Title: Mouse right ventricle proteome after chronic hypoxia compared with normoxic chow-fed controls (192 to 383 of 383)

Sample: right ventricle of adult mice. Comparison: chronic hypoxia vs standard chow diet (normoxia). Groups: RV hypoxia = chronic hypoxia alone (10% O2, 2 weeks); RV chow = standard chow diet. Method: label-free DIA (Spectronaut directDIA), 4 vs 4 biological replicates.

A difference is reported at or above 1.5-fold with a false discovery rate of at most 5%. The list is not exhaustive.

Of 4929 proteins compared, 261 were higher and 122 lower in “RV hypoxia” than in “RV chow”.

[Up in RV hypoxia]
Retreg1 (Reticulophagy regulator 1) [Q8VE91]: 1.9x, 4/4 agree, q=0.04; Phactr4 (Phosphatase and actin regulator 4) [Q501J7]: 1.9x, 4/4 agree, q=0.01; Lrpap1 (Alpha-2-macroglobulin receptor-associated protein) [P55302]: 1.9x, 4/4 agree, q=0.004; Nudt4 (Diphosphoinositol polyphosphate phosphohydrolase 2) [Q8R2U6]: 1.9x, 4/4 agree, q=0.01; Calu (Calumenin) [O35887]: 1.9x, 4/4 agree, q=0.003; Lgals3bp (Galectin-3-binding protein) [Q07797]: 1.9x, 4/4 agree, q=0.02; Uchl1 (Ubiquitin carboxyl-terminal hydrolase isozyme L1) [Q9R0P9]: 1.9x, 4/4 agree, q=0.02; Capg (Capping actin protein, gelsolin like) [Q99LB4]: 1.8x, 4/4 agree, q=0.002; Tagln2 (Transgelin-2) [Q9WVA4]: 1.8x, 4/4 agree, q=0.003; Ugdh (UDP-glucose 6-dehydrogenase) [O70475]: 1.8x, 4/4 agree, q=0.006; Hnrnpa0 (Heterogeneous nuclear ribonucleoprotein A0) [Q9CX86]: 1.8x, 4/4 agree, q=0.02; Ctsz (Cathepsin Z) [Q9WUU7]: 1.8x, 4/4 agree, q=0.003; Cttn (Src substrate cortactin) [Q60598]: 1.8x, 4/4 agree, q=0.002; Cpm (Carboxypeptidase M) [Q80V42]: 1.8x, 4/4 agree, q=0.01.
Igfbp7 (Insulin-like growth factor-binding protein 7) [Q61581]: 1.8x, 4/4 agree, q=0.007; Washc1 (WASH complex subunit 1) [Q8VDD8]: 1.8x, 4/4 agree, q=0.02; Sparcl1 (SPARC-like protein 1) [P70663]: 1.8x, 4/4 agree, q=0.01; Pcdh1 (Protocadherin 1) [F7BJK1]: 1.8x, 4/4 agree, q=0.003; Cd93 (Complement component C1q receptor) [O89103]: 1.8x, 4/4 agree, q=0.002; Mcam (Cell surface glycoprotein MUC18) [Q8R2Y2]: 1.8x, 4/4 agree, q=0.003; Pxdn (Peroxidasin homolog) [Q3UQ28]: 1.8x, 4/4 agree, q=0.04; Alkbh3 (Alpha-ketoglutarate-dependent dioxygenase alkB homolog 3) [Q8K1E6]: 1.8x, 4/4 agree, q=0.003; Carhsp1 (Calcium-regulated heat stable protein 1) [Q9CR86]: 1.8x, 4/4 agree, q=0.01; Necap1 (Adaptin ear-binding coat-associated protein 1) [Q9CR95]: 1.8x, 4/4 agree, q=0.02; Vasp (Vasodilator-stimulated phosphoprotein) [P70460]: 1.8x, 4/4 agree, q=0.004; Bclaf1 (Bcl-2-associated transcription factor 1) [Q8K019]: 1.8x, 4/4 agree, q=0.02; Mrm3 (rRNA methyltransferase 3, mitochondrial) [Q5ND52]: 1.8x, 4/4 agree, q=0.008; Pdlim7 (PDZ and LIM domain protein 7) [Q3TJD7]: 1.8x, 4/4 agree, q=0.05.
Parp10 (Protein mono-ADP-ribosyltransferase PARP10) [Q8CIE4]: 1.8x, 4/4 agree, q=0.03; Chmp2a (Charged multivesicular body protein 2a) [Q9DB34]: 1.8x, 4/4 agree, q=0.002; Fabp5 (Fatty acid-binding protein 5) [Q05816]: 1.8x, 4/4 agree, q=0.01; Itih3 (Inter-alpha-trypsin inhibitor heavy chain H3) [Q61704]: 1.8x, 4/4 agree, q=0.03; Casp7 (Caspase-7) [P97864]: 1.8x, 3/3 agree, q=0.04; Ptgis (Prostacyclin synthase) [O35074]: 1.8x, 4/4 agree, q=0.01; Sec61b (Protein transport protein Sec61 subunit beta) [Q9CQS8]: 1.8x, 4/4 agree, q=0.003; Pdlim1 (PDZ and LIM domain protein 1) [O70400]: 1.8x, 4/4 agree, q=0.004; Vim (Vimentin) [P20152]: 1.8x, 4/4 agree, q=0.008; Flnb (Filamin-B) [Q80X90]: 1.8x, 4/4 agree, q=0.002; Lcp1 (Plastin-2) [Q61233]: 1.7x, 4/4 agree, q=0.002; Scpep1 (Retinoid-inducible serine carboxypeptidase) [Q920A5]: 1.7x, 4/4 agree, q=0.04; Prrc1 (Protein PRRC1) [Q3UPH1]: 1.7x, 4/4 agree, q=0.005; Tpm4 (Tropomyosin alpha-4 chain) [Q6IRU2]: 1.7x, 4/4 agree, q=0.05.
Acap2 (Arf-GAP with coiled-coil, ANK repeat and PH domain-containing protein 2) [Q6ZQK5]: 1.7x, 4/4 agree, q=0.05; Clic1 (Chloride intracellular channel protein 1) [Q9Z1Q5]: 1.7x, 4/4 agree, q=0.002; Cygb (Cytoglobin) [Q9CX80]: 1.7x, 4/4 agree, q=0.002; Agpat4 (1-acyl-sn-glycerol-3-phosphate acyltransferase delta) [Q8K4X7]: 1.7x, 4/4 agree, q=0.03; Brk1 (Protein BRICK1) [Q91VR8]: 1.7x, 4/4 agree, q=0.01; C1qc (Complement C1q subcomponent subunit C) [Q02105]: 1.7x, 4/4 agree, q=0.02; Anxa1 (Annexin A1) [P10107]: 1.7x, 4/4 agree, q=0.01; Pin1 (Peptidyl-prolyl cis-trans isomerase NIMA-interacting 1) [Q9QUR7]: 1.7x, 4/4 agree, q=0.002; Gpc6 (Glypican-6) [Q9R087]: 1.7x, 3/3 agree, q=0.02; Arhgef15 (Rho guanine nucleotide exchange factor 15) [Q5FWH6]: 1.7x, 4/4 agree, q=0.03; Myef2 (Myelin expression factor 2) [Q8C854]: 1.7x, 4/4 agree, q=0.05; Gimap4 (GTPase IMAP family member 4) [Q99JY3]: 1.7x, 4/4 agree, q=0.005; Glipr2 (Golgi-associated plant pathogenesis-related protein 1) [Q9CYL5]: 1.7x, 4/4 agree, q=0.01; Pls1 (Plastin-1) [Q3V0K9]: 1.7x, 4/4 agree, q=0.03.
Fkbp5 (Peptidyl-prolyl cis-trans isomerase FKBP5) [Q64378]: 1.7x, 4/4 agree, q=0.008; Slc2a1 (Solute carrier family 2, facilitated glucose transporter member 1) [P17809]: 1.7x, 4/4 agree, q=0.02; Ptma (Prothymosin alpha) [P26350]: 1.7x, 4/4 agree, q=0.003; Plod3 (Multifunctional procollagen lysine hydroxylase and glycosyltransferase LH3) [Q9R0E1]: 1.7x, 4/4 agree, q=0.004; Septin6 (Septin-6) [Q9R1T4]: 1.7x, 4/4 agree, q=0.05; Rcn2 (Reticulocalbin-2) [Q8BP92]: 1.7x, 4/4 agree, q=0.03; Ptms (Parathymosin) [Q9D0J8]: 1.7x, 4/4 agree, q=0.008; Mrc2 (C-type mannose receptor 2) [Q64449]: 1.7x, 4/4 agree, q=0.04; Lgmn (Legumain) [O89017]: 1.7x, 4/4 agree, q=0.01; Cald1 (Caldesmon 1) [E9QA15]: 1.7x, 4/4 agree, q=0.007; Steap3 (Metalloreductase STEAP3) [Q8CI59]: 1.7x, 4/4 agree, q=0.03; Klhl40 (Kelch-like protein 40) [Q9D783]: 1.7x, 4/4 agree, q=0.01; Ahnak2 (AHNAK nucleoprotein 2) [A0A7N9VR94]: 1.7x, 4/4 agree, q=0.01; Icam2 (Intercellular adhesion molecule 2) [P35330]: 1.7x, 4/4 agree, q=0.02.
Gde1 (Glycerophosphodiester phosphodiesterase 1) [Q9JL56]: 1.7x, 4/4 agree, q=0.03; Ier3ip1 (Immediate early response 3-interacting protein 1) [Q9CR20]: 1.7x, 4/4 agree, q=0.009; S100a4 (Protein S100-A4) [P07091]: 1.7x, 4/4 agree, q=0.02; Colgalt1 (Procollagen galactosyltransferase 1) [Q8K297]: 1.7x, 4/4 agree, q=0.008; Pdk3 ([Pyruvate dehydrogenase (acetyl-transferring)] kinase isozyme 3, mitochondrial) [Q922H2]: 1.7x, 4/4 agree, q=0.05; Npl (N-acetylneuraminate lyase) [Q9DCJ9]: 1.7x, 4/4 agree, q=0.03; Eif4h (Eukaryotic translation initiation factor 4H) [Q9WUK2]: 1.7x, 4/4 agree, q=0.04; Ifi211 (Interferon-activable protein 211) [P0DOV1]: 1.7x, 4/4 agree, q=0.002; Derl1 (Derlin-1) [Q99J56]: 1.6x, 4/4 agree, q=0.03; Tmem88 (Transmembrane protein 88) [Q9D0N8]: 1.6x, 4/4 agree, q=0.02; Cnn3 (Calponin-3) [Q9DAW9]: 1.6x, 4/4 agree, q=0.003; Pdap1 (28 kDa heat- and acid-stable phosphoprotein) [Q3UHX2]: 1.6x, 4/4 agree, q=0.006; Mrc1 (Macrophage mannose receptor 1) [Q61830]: 1.6x, 4/4 agree, q=0.03; Atp6ap1 (V-type proton ATPase subunit S1) [Q9R1Q9]: 1.6x, 4/4 agree, q=0.03.
Cav1 (Caveolin-1) [P49817]: 1.6x, 4/4 agree, q=0.02; Ldha (L-lactate dehydrogenase A chain) [P06151]: 1.6x, 4/4 agree, q=0.003; Ubap2l (Ubiquitin-associated protein 2-like) [Q80X50]: 1.6x, 4/4 agree, q=0.02; Rtn4 (Reticulon-4) [Q99P72]: 1.6x, 4/4 agree, q=0.004; Cap1 (Adenylyl cyclase-associated protein 1) [P40124]: 1.6x, 4/4 agree, q=0.05; Maged1 (Melanoma-associated antigen D1) [Q9QYH6]: 1.6x, 4/4 agree, q=0.04; Lrrfip1 (Leucine-rich repeat flightless-interacting protein 1) [Q3UZ39]: 1.6x, 4/4 agree, q=0.009; Itih1 (Inter-alpha-trypsin inhibitor heavy chain H1) [Q61702]: 1.6x, 4/4 agree, q=0.02; Galns (N-acetylgalactosamine-6-sulfatase) [Q571E4]: 1.6x, 4/4 agree, q=0.003; Fuca2 (Plasma alpha-L-fucosidase) [Q99KR8]: 1.6x, 4/4 agree, q=0.04; Tpm3-rs7 (Tropomyosin 3, related sequence 7) [D3Z2H9]: 1.6x, 4/4 agree, q=0.02; Cfl1 (Cofilin-1) [P18760]: 1.6x, 4/4 agree, q=0.004; Gba1 (Lysosomal acid glucosylceramidase) [P17439]: 1.6x, 4/4 agree, q=0.03; Cdc42bpb (Serine/threonine-protein kinase MRCK beta) [Q7TT50]: 1.6x, 4/4 agree, q=0.008.
Nup35 (Nucleoporin NUP35) [Q8R4R6]: 1.6x, 4/4 agree, q=0.02; Aldh1a2 (Retinal dehydrogenase 2) [Q62148]: 1.6x, 4/4 agree, q=0.04; Man2b1 (Lysosomal alpha-mannosidase) [O09159]: 1.6x, 4/4 agree, q=0.04; Iqgap1 (Ras GTPase-activating-like protein IQGAP1) [Q9JKF1]: 1.6x, 4/4 agree, q=0.002; Ppfibp1 (Liprin-beta-1) [Q8C8U0]: 1.6x, 4/4 agree, q=0.003; Tstd3 (Thiosulfate sulfurtransferase/rhodanese-like domain-containing protein 3) [Q9D0B5]: 1.6x, 4/4 agree, q=0.01; Xirp2 (Xin actin-binding repeat-containing protein 2) [Q4U4S6]: 1.6x, 4/4 agree, q=0.04; Bgn (Biglycan) [P28653]: 1.6x, 4/4 agree, q=0.02; Gclm (Glutamate--cysteine ligase regulatory subunit) [O09172]: 1.6x, 4/4 agree, q=0.05; Ppp1r11 (E3 ubiquitin-protein ligase PPP1R11) [A5A4Y9]: 1.6x, 4/4 agree, q=0.01; Myo6 (Unconventional myosin-VI) [E9PVU0]: 1.6x, 4/4 agree, q=0.02; Niban2 (Protein Niban 2) [Q8R1F1]: 1.6x, 4/4 agree, q=0.02; Lrrc59 (Leucine-rich repeat-containing protein 59) [Q922Q8]: 1.6x, 4/4 agree, q=0.003; Lima1 (LIM domain and actin-binding protein 1) [Q9ERG0]: 1.6x, 4/4 agree, q=0.006.
Sra1 (Steroid receptor RNA activator 1) [Q80VJ2]: 1.6x, 4/4 agree, q=0.01; Hnrnpdl (Heterogeneous nuclear ribonucleoprotein D-like) [Q9Z130]: 1.6x, 4/4 agree, q=0.02; Pcolce (Procollagen C-endopeptidase enhancer 1) [Q61398]: 1.6x, 4/4 agree, q=0.02; Twsg1 (Twisted gastrulation protein homolog 1) [Q9EP52]: 1.6x, 4/4 agree, q=0.02; Cotl1 (Coactosin-like protein) [Q9CQI6]: 1.6x, 4/4 agree, q=0.05; Reep3 (Receptor expression-enhancing protein 3) [Q99KK1]: 1.6x, 4/4 agree, q=0.04; Ctsa (Lysosomal protective protein) [P16675]: 1.6x, 4/4 agree, q=0.003; Tbc1d8b (TBC1 domain family member 8B) [A3KGB4]: 1.6x, 4/4 agree, q=0.01; Gpihbp1 (Glycosylphosphatidylinositol-anchored high density lipoprotein-binding protein 1) [Q9D1N2]: 1.6x, 4/4 agree, q=0.005; Septin8 (Septin-8) [Q8CHH9]: 1.6x, 4/4 agree, q=0.003; Lasp1 (LIM and SH3 domain protein 1) [Q61792]: 1.6x, 4/4 agree, q=0.002; Arf6 (ADP-ribosylation factor 6) [P62331]: 1.6x, 4/4 agree, q=0.03; Rsf1 (Remodeling and spacing factor 1) [E9PWW9]: 1.6x, 4/4 agree, q=0.03; Golim4 (Golgi integral membrane protein 4) [Q8BXA1]: 1.6x, 4/4 agree, q=0.05.
Mmrn2 (Multimerin-2) [A6H6E2]: 1.6x, 4/4 agree, q=0.005; Cspg4 (Chondroitin sulfate proteoglycan 4) [Q8VHY0]: 1.6x, 4/4 agree, q=0.008; Dnajb1 (DnaJ homolog subfamily B member 1) [Q9QYJ3]: 1.6x, 4/4 agree, q=0.02; Sqstm1 (Sequestosome-1) [Q64337]: 1.6x, 4/4 agree, q=0.04; Ptbp1 (Polypyrimidine tract-binding protein 1) [P17225]: 1.6x, 4/4 agree, q=0.003; Myo1b (Unconventional myosin-Ib) [P46735]: 1.6x, 4/4 agree, q=0.007; Arpc5 (Actin-related protein 2/3 complex subunit 5) [Q9CPW4]: 1.5x, 4/4 agree, q=0.01; Cd2ap (CD2-associated protein) [Q9JLQ0]: 1.5x, 4/4 agree, q=0.007; H1-5 (Histone H1.5) [P43276]: 1.5x, 4/4 agree, q=0.03; Arpc1b (Actin-related protein 2/3 complex subunit 1B) [Q9WV32]: 1.5x, 4/4 agree, q=0.004; Ikbip (Inhibitor of nuclear factor kappa-B kinase-interacting protein) [Q9DBZ1]: 1.5x, 4/4 agree, q=0.03; Ndc1 (Nucleoporin NDC1) [Q8VCB1]: 1.5x, 4/4 agree, q=0.03; Dbnl (Drebrin-like protein) [Q62418]: 1.5x, 4/4 agree, q=0.004; Mt1 (Metallothionein-1) [P02802]: 1.5x, 4/4 agree, q=0.01.
Rpa1 (Replication protein A 70 kDa DNA-binding subunit) [Q8VEE4]: 1.5x, 4/4 agree, q=0.007; Ptp4a2 (Protein tyrosine phosphatase type IVA 2) [O70274]: 1.5x, 4/4 agree, q=0.02; Sod3 (Extracellular superoxide dismutase [Cu-Zn]) [O09164]: 1.5x, 4/4 agree, q=0.02; Atl3 (Atlastin-3) [Q91YH5]: 1.5x, 4/4 agree, q=0.01; Lpp (Lipoma-preferred partner homolog) [Q8BFW7]: 1.5x, 4/4 agree, q=0.008; Pls3 (Plastin-3) [Q99K51]: 1.5x, 4/4 agree, q=0.008; Ranbp1 (Ran-specific GTPase-activating protein) [P34022]: 1.5x, 4/4 agree, q=0.004; Mfge8 (Lactadherin) [P21956]: 1.5x, 4/4 agree, q=0.004; Tubb6 (Tubulin beta-6 chain) [Q922F4]: 1.5x, 4/4 agree, q=0.01; Znf428 (Zinc finger protein 428) [Q8C1M2]: 1.5x, 4/4 agree, q=0.01; Arap1 (Arf-GAP with Rho-GAP domain, ANK repeat and PH domain-containing protein 1) [Q4LDD4]: 1.5x, 4/4 agree, q=0.02; Rhog (Rho-related GTP-binding protein RhoG) [P84096]: 1.5x, 4/4 agree, q=0.004; Micos13 (MICOS complex subunit MIC13) [Q8R404]: 1.5x, 4/4 agree, q=0.04; Mndal (Myeloid cell nuclear differentiation antigen-like protein) [D0QMC3]: 1.5x, 4/4 agree, q=0.01.
Eif1 (Eukaryotic translation initiation factor 1) [P48024]: 1.5x, 4/4 agree, q=0.02; Jcad (Junctional cadherin 5-associated protein) [Q5DTX6]: 1.5x, 4/4 agree, q=0.05; Ptpn1 (Tyrosine-protein phosphatase non-receptor type 1) [P35821]: 1.5x, 4/4 agree, q=0.02; Atox1 (Copper transport protein ATOX1) [O08997]: 1.5x, 4/4 agree, q=0.02.

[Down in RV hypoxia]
Ndufb2 (NADH dehydrogenase [ubiquinone] 1 beta subcomplex subunit 2, mitochondrial) [Q9CPU2]: 1.6x, 4/4 agree, q=0.007; Acadvl (Very long-chain specific acyl-CoA dehydrogenase, mitochondrial) [P50544]: 1.6x, 4/4 agree, q=0.002; Flot2 (Flotillin-2) [Q60634]: 1.6x, 4/4 agree, q=0.004; Phb1 (Prohibitin 1) [P67778]: 1.6x, 4/4 agree, q=0.007; Gnas (Guanine nucleotide-binding protein G(s) subunit alpha isoforms short) [P63094]: 1.6x, 4/4 agree, q=0.003; Slc27a1 (Long-chain fatty acid transport protein 1) [Q60714]: 1.6x, 4/4 agree, q=0.006; Timm21 (Mitochondrial import inner membrane translocase subunit Tim21) [Q8CCM6]: 1.6x, 4/4 agree, q=0.002; Adamtsl5 (ADAMTS-like 5) [D3Z689]: 1.6x, 4/4 agree, q=0.01; Samd4a (Protein Smaug homolog 1) [Q8CBY1]: 1.5x, 4/4 agree, q=0.008; Gnpat (Dihydroxyacetone phosphate acyltransferase) [P98192]: 1.5x, 4/4 agree, q=0.008; Impa2 (Inositol monophosphatase 2) [Q91UZ5]: 1.5x, 4/4 agree, q=0.003; Acad12 (Acyl-Coenzyme A dehydrogenase family, member 12) [D3Z7X0]: 1.5x, 4/4 agree, q=0.002; Slc25a11 (Mitochondrial 2-oxoglutarate/malate carrier protein) [Q9CR62]: 1.5x, 4/4 agree, q=0.003; Acaa2 (3-ketoacyl-CoA thiolase, mitochondrial) [Q8BWT1]: 1.5x, 4/4 agree, q=0.003; Ivns1abp (Influenza virus NS1A-binding protein homolog) [Q920Q8]: 1.5x, 4/4 agree, q=0.01; Tmem38b (Trimeric intracellular cation channel type B) [Q9DAV9]: 1.5x, 4/4 agree, q=0.02; L2hgdh (L-2-hydroxyglutarate dehydrogenase, mitochondrial) [Q91YP0]: 1.5x, 4/4 agree, q=0.002; Tomm40l (Mitochondrial import receptor subunit TOM40B) [Q9CZR3]: 1.5x, 4/4 agree, q=0.02; Actn3 (Alpha-actinin-3) [O88990]: 1.5x, 4/4 agree, q=0.05.
Slc20a2 (Sodium-dependent phosphate transporter 2) [Q80UP8]: 1.5x, 4/4 agree, q=0.003; Ehhadh (Peroxisomal bifunctional enzyme) [Q9DBM2]: 1.5x, 4/4 agree, q=0.005; Atp1a2 (Sodium/potassium-transporting ATPase subunit alpha-2) [Q6PIE5]: 1.5x, 4/4 agree, q=0.008; Exog (Nuclease EXOG, mitochondrial) [Q8C163]: 1.5x, 4/4 agree, q=0.02; Coa6 (Cytochrome c oxidase assembly factor 6 homolog) [Q8BGD8]: 1.5x, 4/4 agree, q=0.004; Timmdc1 (Complex I assembly factor TIMMDC1, mitochondrial) [Q8BUY5]: 1.5x, 4/4 agree, q=0.002; Acacb (Acetyl-CoA carboxylase 2) [E9Q4Z2]: 1.5x, 4/4 agree, q=0.002; Thnsl2 (Threonine synthase-like 2) [Q80W22]: 1.5x, 4/4 agree, q=0.02; Uqcrfs1 (Cytochrome b-c1 complex subunit Rieske, mitochondrial) [Q9CR68]: 1.5x, 4/4 agree, q=0.002; Hadh (Hydroxyacyl-coenzyme A dehydrogenase, mitochondrial) [Q61425]: 1.5x, 4/4 agree, q=0.009; Gcat (2-amino-3-ketobutyrate coenzyme A ligase, mitochondrial) [O88986]: 1.5x, 4/4 agree, q=0.009; Ndufa13 (NADH dehydrogenase [ubiquinone] 1 alpha subcomplex subunit 13) [Q9ERS2]: 1.5x, 4/4 agree, q=0.007; Mtfp1 (Mitochondrial fission process protein 1) [Q9CRB8]: 1.5x, 4/4 agree, q=0.01; Mospd1 (Motile sperm domain-containing protein 1) [Q8VEL0]: 1.5x, 4/4 agree, q=0.05; Acaca (Acetyl-CoA carboxylase 1) [Q5SWU9]: 1.5x, 4/4 agree, q=0.005.